== LOC100381785 (RNA helicase) in Zea mays ==

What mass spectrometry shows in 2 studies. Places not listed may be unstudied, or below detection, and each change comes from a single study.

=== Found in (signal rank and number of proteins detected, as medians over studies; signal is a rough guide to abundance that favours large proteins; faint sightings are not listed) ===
root — no. 750 of 3100 (2 studies, 690 to 800)
leaf — no. 970 of 1500 (1 study)

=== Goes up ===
PEG osmotic stress vs control in tolerant line [leaves of popcorn maize seedlings of the osmotic-tolerant inbred line 1824-2]: 2.1-fold (n=3)
PEG osmotic stress vs control in sensitive line [leaves of popcorn maize seedlings of the osmotic-sensitive inbred line 1877-3]: 2.2-fold (n=3)